## NFIC, Nuclear factor 1 in Gallus gallus

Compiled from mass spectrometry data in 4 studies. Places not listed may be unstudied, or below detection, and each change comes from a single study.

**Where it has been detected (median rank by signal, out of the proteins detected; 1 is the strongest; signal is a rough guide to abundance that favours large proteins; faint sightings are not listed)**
embryonic fibroblasts: #1400 of 2300 (1 study)
bursa of Fabricius (Gallus gallus with Reticuloendotheliosis virus): #3200 of 5600 (1 study)
liver: #3300 of 5300 (1 study)

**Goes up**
day 15 vs day 1 of chondrogenic culture, in chondrogenic micromass cultures from chicken embryonic limb bud chondroprogenitor cells: 8.1x (n=3)
day 6 vs day 1 of chondrogenic culture, in chondrogenic micromass cultures from chicken embryonic limb bud chondroprogenitor cells: 6.9x (n=3)